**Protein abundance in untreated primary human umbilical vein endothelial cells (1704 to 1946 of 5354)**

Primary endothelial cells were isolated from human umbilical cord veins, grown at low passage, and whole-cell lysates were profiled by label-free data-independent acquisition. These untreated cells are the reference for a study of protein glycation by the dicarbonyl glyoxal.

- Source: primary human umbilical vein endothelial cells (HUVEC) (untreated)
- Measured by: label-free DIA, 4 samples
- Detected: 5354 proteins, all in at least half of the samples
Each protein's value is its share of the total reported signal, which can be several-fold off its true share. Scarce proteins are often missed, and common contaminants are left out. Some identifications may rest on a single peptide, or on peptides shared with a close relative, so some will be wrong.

- Beta-2-microglobulin (B2M): 100 ppm
- Ubiquitin-related modifier 1 (URM1): 100 ppm
- Rho-related GTP-binding protein RhoB (RHOB): 100 ppm
- Small ribosomal subunit protein mS35 (MRPS35): 100 ppm
- T-cell surface glycoprotein CD3 gamma chain (CD3G): 100 ppm
- Catenin alpha-2 (CTNNA2): 100 ppm
- Treacle protein (TCOF1): 100 ppm
- Alpha-internexin (INA): 100 ppm
- Ubiquitin-conjugating enzyme E2 E1 (UBE2E1): 100 ppm
- RNA polymerase-associated protein RTF1 homolog (RTF1): 100 ppm
- Transmembrane emp24 domain-containing protein 7 (TMED7): 100 ppm
- U2 small nuclear ribonucleoprotein B'' (SNRPB2): 100 ppm
- FYVE and coiled-coil domain-containing protein 1 (FYCO1): 100 ppm
- Vacuolar protein sorting-associated protein 52 homolog (VPS52): 100 ppm
- CD81 antigen (CD81): 100 ppm
- Tripeptidyl-peptidase 2 (TPP2): 100 ppm
- Twinfilin-1 (TWF1): 100 ppm
- Acyl carrier protein, mitochondrial (NDUFAB1): 100 ppm
- Mitochondrial import receptor subunit TOM6 homolog (TOMM6): 100 ppm
- Signal recognition particle subunit SRP54 (SRP54): 100 ppm
- Hippocalcin-like protein 1 (HPCAL1): 99 ppm
- Ragulator complex protein LAMTOR3 (LAMTOR3): 99 ppm
- Vesicle-associated membrane protein 5 (VAMP5): 99 ppm
- Multiple coagulation factor deficiency protein 2 (MCFD2): 99 ppm
- Replication protein A 70 kDa DNA-binding subunit (RPA1): 99 ppm
- U6 snRNA-associated Sm-like protein LSm8 (LSM8): 99 ppm
- Rho guanine nucleotide exchange factor 1 (ARHGEF1): 99 ppm
- Glucosamine-6-phosphate deaminase 1 (GNPDA1): 99 ppm
- Protein tweety homolog 3 (TTYH3): 99 ppm
- Sorting nexin-1 (SNX1): 99 ppm
- Tyrosine-protein kinase receptor Tie-1 (TIE1): 99 ppm
- Paraspeckle component 1 (PSPC1): 99 ppm
- ATP-dependent RNA helicase DHX30 (DHX30): 99 ppm
- Aminoacyl tRNA synthase complex-interacting multifunctional protein 2 (AIMP2): 98 ppm
- Charged multivesicular body protein 5 (CHMP5): 98 ppm
- Rho guanine nucleotide exchange factor 2 (ARHGEF2): 98 ppm
- PALM2-AKAP2 fusion protein (PALM2AKAP2): 98 ppm
- Galectin-9 (LGALS9): 98 ppm
- Galectin-3 (LGALS3): 98 ppm
- Cardiomyopathy-associated protein 5 (CMYA5): 98 ppm
- BOS complex subunit NCLN (NCLN): 98 ppm
- Protein O-mannosyl-transferase TMTC3 (TMTC3): 98 ppm
- A-kinase anchor protein 12 (AKAP12): 98 ppm
- Casein kinase II subunit alpha (CSNK2A1): 98 ppm
- Serine/threonine-protein kinase 24 (STK24): 98 ppm
- Ecto-NOX disulfide-thiol exchanger 2 (ENOX2): 98 ppm
- PDZ and LIM domain protein 4 (PDLIM4): 98 ppm
- Dolichol-phosphate mannosyltransferase subunit 1 (DPM1): 97 ppm
- Amino acid transporter heavy chain SLC3A2 (SLC3A2): 97 ppm
- Integrin beta-5 (ITGB5): 97 ppm
- Growth hormone-inducible transmembrane protein (GHITM): 97 ppm
- Bifunctional 3'-phosphoadenosine 5'-phosphosulfate synthase 1 (PAPSS1): 97 ppm
- Glycylpeptide N-tetradecanoyltransferase 1 (NMT1): 97 ppm
- Nucleolar protein 6 (NOL6): 97 ppm
- Mth938 domain-containing protein (AAMDC): 97 ppm
- Ras-related protein R-Ras (RRAS): 97 ppm
- Diablo IAP-binding mitochondrial protein (DIABLO): 97 ppm
- Myb-binding protein 1A (MYBBP1A): 96 ppm
- Protein polybromo-1 (PBRM1): 96 ppm
- Chromodomain-helicase-DNA-binding protein 4 (CHD4): 96 ppm
- Volume-regulated anion channel subunit LRRC8C (LRRC8C): 96 ppm
- Integrator complex subunit 3 (INTS3): 96 ppm
- Adenylosuccinate lyase (ADSL): 96 ppm
- Microsomal glutathione S-transferase 1 (MGST1): 96 ppm
- NADH dehydrogenase [ubiquinone] 1 alpha subcomplex subunit 10, mitochondrial (NDUFA10): 96 ppm
- Fatty acid CoA ligase Acsl3 (ACSL3): 96 ppm
- Dihydrolipoyllysine-residue acetyltransferase component of pyruvate dehydrogenase complex, mitochondrial (DLAT): 96 ppm
- Exocyst complex component 6B (EXOC6B): 95 ppm
- Importin-4 (IPO4): 95 ppm
- H/ACA ribonucleoprotein complex subunit DKC1 (DKC1): 95 ppm
- Metastasis-associated protein MTA2 (MTA2): 95 ppm
- Crk-like protein (CRKL): 95 ppm
- COP9 signalosome complex subunit 2 (COPS2): 95 ppm
- Eukaryotic translation initiation factor 4 gamma 3 (EIF4G3): 95 ppm
- Isocitrate dehydrogenase [NAD] subunit alpha, mitochondrial (IDH3A): 95 ppm
- Splicing factor 3B subunit 6 (SF3B6): 95 ppm
- Calcium-binding protein 7 (CABP7): 95 ppm
- Glutathione reductase, mitochondrial (GSR): 95 ppm
- Exocyst complex component 3 (EXOC3): 95 ppm
- Plasma membrane calcium-transporting ATPase 1 (ATP2B1): 95 ppm
- Succinate--CoA ligase [GDP-forming] subunit beta, mitochondrial (SUCLG2): 95 ppm
- ATP-binding cassette sub-family D member 3 (ABCD3): 95 ppm
- Proteasome assembly chaperone 1 (PSMG1): 95 ppm
- UBX domain-containing protein 1 (UBXN1): 94 ppm
- Vesicle-associated membrane protein 2 (VAMP2): 94 ppm
- Apolipoprotein D (APOD): 94 ppm
- Clathrin light chain B (CLTB): 94 ppm
- Signal recognition particle subunit SRP72 (SRP72): 94 ppm
- DnaJ homolog subfamily B member 1 (DNAJB1): 94 ppm
- Heme-binding protein 2 (HEBP2): 94 ppm
- Structural maintenance of chromosomes flexible hinge domain-containing protein 1 (SMCHD1): 94 ppm
- Apoptotic chromatin condensation inducer in the nucleus (ACIN1): 94 ppm
- Heat shock 70 kDa protein 1-like (HSPA1L): 94 ppm
- Dipeptidyl peptidase 9 (DPP9): 94 ppm
- Fermitin family homolog 3 (FERMT3): 94 ppm
- Condensin complex subunit 2 (NCAPH): 94 ppm
- Golgi-resident adenosine 3',5'-bisphosphate 3'-phosphatase (BPNT2): 94 ppm
- RNA-binding protein RO60 (RO60): 94 ppm
- DNA replication licensing factor MCM6 (MCM6): 94 ppm
- Ras-related protein Rap-2b (RAP2B): 94 ppm
- Serine/threonine-protein phosphatase 2A 56 kDa regulatory subunit delta isoform (PPP2R5D): 93 ppm
- Serine/threonine-protein kinase MRCK alpha (CDC42BPA): 93 ppm
- Dynein axonemal heavy chain 2 (DNAH2): 93 ppm
- Sorting nexin-6 (SNX6): 93 ppm
- Importin subunit alpha-3 (KPNA4): 93 ppm
- Sorting and assembly machinery component 50 homolog (SAMM50): 93 ppm
- Supervillin (SVIL): 93 ppm
- AH receptor-interacting protein (AIP): 93 ppm
- Runt-related transcription factor 3 (RUNX3/RUNX2): 93 ppm
- Serine/threonine-protein kinase N2 (PKN2): 93 ppm
- Serine/arginine repetitive matrix protein 1 (SRRM1): 93 ppm
- Cleavage stimulation factor subunit 2 (CSTF2): 93 ppm
- Mannose-P-dolichol utilization defect 1 protein (MPDU1): 93 ppm
- Protein ecdysoneless homolog (ECD): 93 ppm
- Polyprenol dehydrogenase (DHRSX): 93 ppm
- ATP-dependent Clp protease proteolytic subunit, mitochondrial (CLPP): 93 ppm
- Beta-catenin-like protein 1 (CTNNBL1): 93 ppm
- Ribosome biogenesis protein NOP53 (NOP53): 93 ppm
- Protein HEXIM1 (HEXIM1): 92 ppm
- Cytoplasmic dynein 1 light intermediate chain 1 (DYNC1LI1): 92 ppm
- Splicing factor 3B subunit 4 (SF3B4): 92 ppm
- Small ribosomal subunit protein mS40 (MRPS18B): 92 ppm
- Protein disulfide-isomerase A5 (PDIA5): 92 ppm
- Sorting nexin-9 (SNX9): 92 ppm
- Methanethiol oxidase (SELENBP1): 92 ppm
- Cingulin (CGN): 92 ppm
- Gamma-glutamylcyclotransferase (GGCT): 92 ppm
- Acidic leucine-rich nuclear phosphoprotein 32 family member E (ANP32E): 92 ppm
- Fibronectin type III domain-containing protein 3B (FNDC3B): 92 ppm
- U3 small nucleolar ribonucleoprotein protein IMP4 (IMP4): 92 ppm
- Adaptin ear-binding coat-associated protein 2 (NECAP2): 92 ppm
- NEDD8-activating enzyme E1 regulatory subunit (NAE1): 92 ppm
- PHD finger-like domain-containing protein 5A (PHF5A): 92 ppm
- Cysteine and histidine-rich domain-containing protein 1 (CHORDC1): 91 ppm
- Beta-arrestin-1 (ARRB1): 91 ppm
- GDP-L-fucose synthase (GFUS): 91 ppm
- ATP-dependent RNA helicase DDX19A (DDX19A): 91 ppm
- Pre-mRNA-splicing factor ATP-dependent RNA helicase PRP16 (DHX38): 91 ppm
- Importin subunit alpha-4 (KPNA3): 91 ppm
- Leucine-rich repeat-containing protein 47 (LRRC47): 91 ppm
- Ribonucleoside-diphosphate reductase large subunit (RRM1): 91 ppm
- Alpha-mannosidase 2C1 (MAN2C1): 91 ppm
- Choline-phosphate cytidylyltransferase A (PCYT1A): 91 ppm
- Nucleobindin-2 (NUCB2): 90 ppm
- Ankyrin repeat domain-containing protein 50 (ANKRD50): 90 ppm
- PAT complex subunit CCDC47 (CCDC47): 90 ppm
- Pre-mRNA-splicing factor ATP-dependent RNA helicase DHX16 (DHX16): 90 ppm
- Kanadaptin (SLC4A1AP): 90 ppm
- GPI-anchor transamidase (PIGK): 90 ppm
- Zinc finger CCCH domain-containing protein 15 (ZC3H15): 90 ppm
- Transcription factor A, mitochondrial (TFAM): 90 ppm
- CD166 antigen (ALCAM): 90 ppm
- Ubiquitin-like protein ISG15 (ISG15): 90 ppm
- Deoxyribonuclease TATDN1 (TATDN1): 90 ppm
- Dolichyl pyrophosphate Man9GlcNAc2 alpha-1,3-glucosyltransferase (ALG6): 90 ppm
- Tumor necrosis factor receptor type 1-associated DEATH domain protein (TRADD): 90 ppm
- Gasdermin-D (GSDMD): 90 ppm
- RNA-binding protein 27 (RBM27): 90 ppm
- Protein MGARP (MGARP): 89 ppm
- Nucleoporin p54 (NUP54): 89 ppm
- Periodic tryptophan protein 1 homolog (PWP1): 89 ppm
- Peflin (PEF1): 89 ppm
- Single-stranded DNA-binding protein, mitochondrial (SSBP1): 89 ppm
- Complex I assembly factor ACAD9, mitochondrial (ACAD9): 89 ppm
- Serine/threonine-protein kinase SMG1 (SMG1): 89 ppm
- ATP-dependent RNA helicase DDX24 (DDX24): 89 ppm
- Protein transport protein Sec24C (SEC24C): 89 ppm
- Stabilin-1 (STAB1): 89 ppm
- Sodium/potassium/calcium exchanger 5 (SLC24A5): 89 ppm
- Reticulocalbin-2 (RCN2): 89 ppm
- ARF GTPase-activating protein GIT2 (GIT2): 89 ppm
- Ras-related protein Rab-3B (RAB3B): 89 ppm
- Developmentally-regulated GTP-binding protein 1 (DRG1): 89 ppm
- Heme oxygenase 2 (HMOX2): 89 ppm
- Ataxin-2-like protein (ATXN2L): 89 ppm
- Serine palmitoyltransferase 2 (SPTLC2): 89 ppm
- MKI67 FHA domain-interacting nucleolar phosphoprotein (NIFK): 89 ppm
- Integrin beta-3 (ITGB3): 88 ppm
- Delta(3,5)-Delta(2,4)-dienoyl-CoA isomerase, mitochondrial (ECH1): 88 ppm
- GTPase IMAP family member 8 (GIMAP8): 88 ppm
- Pinin (PNN): 88 ppm
- Eukaryotic translation initiation factor 3 subunit M (EIF3M): 88 ppm
- Heme-binding protein 1 (HEBP1): 88 ppm
- Asparagine synthetase [glutamine-hydrolyzing] (ASNS): 88 ppm
- UV radiation resistance-associated gene protein (UVRAG): 88 ppm
- Uncharacterized protein C4orf36 (C4orf36): 88 ppm
- Polyribonucleotide nucleotidyltransferase 1, mitochondrial (PNPT1): 88 ppm
- Retinol-binding protein 1 (RBP1): 87 ppm
- GMP reductase 2 (GMPR2): 87 ppm
- Cytoskeleton-associated protein 5 (CKAP5): 87 ppm
- Putative divalent cation/proton antiporter TMEM165 (TMEM165): 87 ppm
- Glyoxylate reductase/hydroxypyruvate reductase (GRHPR): 87 ppm
- Dual specificity mitogen-activated protein kinase kinase 1 (MAP2K1): 87 ppm
- C-Jun-amino-terminal kinase-interacting protein 4 (SPAG9): 87 ppm
- Splicing regulatory glutamine/lysine-rich protein 1 (SREK1): 87 ppm
- Pescadillo homolog (PES1): 87 ppm
- Guanine nucleotide-binding protein G(I)/G(S)/G(T) subunit beta-2 (GNB2): 87 ppm
- Aldehyde dehydrogenase family 16 member A1 (ALDH16A1): 87 ppm
- Peptidyl-prolyl cis-trans isomerase NIMA-interacting 4 (PIN4): 87 ppm
- 26S proteasome non-ATPase regulatory subunit 10 (PSMD10): 87 ppm
- Podocalyxin-like protein 2 (PODXL2): 87 ppm
- Protein phosphatase 1 regulatory subunit 12A (PPP1R12A): 86 ppm
- E3 ubiquitin-protein ligase UHRF2 (UHRF2): 86 ppm
- E3 ubiquitin-protein ligase TRIP12 (TRIP12): 86 ppm
- SRA stem-loop-interacting RNA-binding protein, mitochondrial (SLIRP): 86 ppm
- Transcriptional regulator ERG (ERG): 86 ppm
- Vacuolar protein sorting-associated protein 4B (VPS4B): 86 ppm
- Polyadenylate-binding protein-interacting protein 1 (PAIP1): 86 ppm
- Neutral cholesterol ester hydrolase 1 (NCEH1): 86 ppm
- Galactokinase (GALK1): 86 ppm
- Protein PRRC2C (PRRC2C): 86 ppm
- ATP-binding cassette sub-family F member 3 (ABCF3): 86 ppm
- Endothelial cell-selective adhesion molecule (ESAM): 86 ppm
- Protein NOXP20 (FAM114A1): 86 ppm
- RNA cytidine acetyltransferase (NAT10): 86 ppm
- NADH dehydrogenase [ubiquinone] 1 alpha subcomplex subunit 5 (NDUFA5): 86 ppm
- C-X-C motif chemokine 2 (CXCL2): 86 ppm
- Probable rRNA-processing protein EBP2 (EBNA1BP2): 86 ppm
- Transport and Golgi organization protein 1 homolog (MIA3): 85 ppm
- Ubiquitin carboxyl-terminal hydrolase 7 (USP7): 85 ppm
- Ras-related protein Rap-1A (RAP1A): 85 ppm
- Putative protein-lysine deacylase ABHD14B (ABHD14B): 85 ppm
- Protein NipSnap homolog 2 (NIPSNAP2): 85 ppm
- Kinesin-like protein KIF13B (KIF13B): 85 ppm
- Serine/arginine-rich splicing factor 10 (SRSF10): 85 ppm
- Gelsolin (GSN): 85 ppm
- Catalase (CAT): 85 ppm
- Plexin-D1 (PLXND1): 85 ppm
- ADP/ATP translocase 1 (SLC25A4): 85 ppm
- Ephrin type-B receptor 2 (EPHB2): 85 ppm
- Lipoma-preferred partner (LPP): 85 ppm
- NudC domain-containing protein 2 (NUDCD2): 85 ppm
- ATP-binding cassette sub-family F member 2 (ABCF2): 84 ppm
- Selenide, water dikinase 1 (SEPHS1): 84 ppm
- Nuclear pore complex protein Nup107 (NUP107): 84 ppm
- Double-stranded RNA-specific adenosine deaminase (ADAR): 84 ppm
- CTP synthase 1 (CTPS1): 84 ppm
- Ras-related GTP-binding protein A (RRAGA): 84 ppm
- Beta-parvin (PARVB): 84 ppm
- Casein kinase II subunit beta (CSNK2B): 84 ppm
- ATP-dependent 6-phosphofructokinase, muscle type (PFKM): 84 ppm
- CDGSH iron-sulfur domain-containing protein 2 (CISD2): 84 ppm
- Spermine synthase (SMS): 84 ppm